Exoc3l4 (Exocyst complex component 3-like protein 4) in Mus musculus

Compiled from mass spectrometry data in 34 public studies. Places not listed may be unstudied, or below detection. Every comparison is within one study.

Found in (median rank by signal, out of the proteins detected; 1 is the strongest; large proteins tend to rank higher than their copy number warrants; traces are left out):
mesangial cells [#1200 of 3500 (1 study)]
ileum [#2000 of 6100 (1 study)]
intestine [#2800 of 7600 (3 studies, 2100 to 4300)]
small intestine epithelium [#2200 of 4200 (2 studies, 2000 to 2400)]
small intestine [#2700 of 6000 (2 studies, 2100 to 3200)]
glomeruli [#3600 of 9700 (1 study)]
cortical thymic epithelial cells [#2000 of 2900 (1 study)]
kidney glomerulus [#3400 of 8800 (1 study)]
glomerulus [#3500 of 6200 (4 studies, 2800 to 3600)]
spleen [#4000 of 8100 (5 studies, 3600 to 4700)]
lung [#4300 of 7400 (8 studies, middle half 3400 to 4600)]
spinal cord [#4200 of 6900 (1 study)]
astrocytes [#4100 of 6100 (1 study)]
CD8+ T cells [#4700 of 7700 (2 studies, 4400 to 5000)]
thymus [#5300 of 8000 (1 study)]
thalamus [#6100 of 8800 (1 study)]

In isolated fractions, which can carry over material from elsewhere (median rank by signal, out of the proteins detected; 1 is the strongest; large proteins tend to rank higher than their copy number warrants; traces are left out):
intestine, integral membranes [#280 of 1900 (1 study)]

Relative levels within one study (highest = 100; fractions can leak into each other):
mesangial cells 100
small intestine 100, spleen 42, lung 37, kidney 25, down to brain 20

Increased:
4 weeks vs 1 week of age [kidney of C57BL/6J mice]: 1.6x (n=10)
CpG vs mock [MutuDC dendritic cell line from mouse]: quantified only in CpG (n=3)
bafilomycin A1 vs mock [MutuDC dendritic cell line from mouse]: quantified only in BafA1 (n=3)
dietary restriction vs ad libitum feeding [small intestinal crypts of young mice]: 1.6x (n=4)
4 weeks vs 1 week of age [spleen of C57BL/6J mice]: 2.2x (n=10)

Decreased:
Keap1 knockdown vs wild type [mitochondria-enriched fractions from early-passage intestinal organoids of C57BL/6 mice]: 2.8x (n=3)
4 weeks vs 1 week of age [liver of C57BL/6J mice]: quantified only in 1 week (n=10)

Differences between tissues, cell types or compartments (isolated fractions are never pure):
dorsal spinal cord vs dorsal root ganglia [Mus musculus]: quantified only in Spinal cord (n=6)
lung vs liver, ZT7 [Mus musculus nuclear extract]: quantified only in Lung ZT7 (n=3)
lung vs liver, ZT10 [Mus musculus nuclear extract]: quantified only in Lung ZT10 (n=3)
mesangial cells vs endothelial cells [Mus musculus]: quantified only in mesangial (n=5)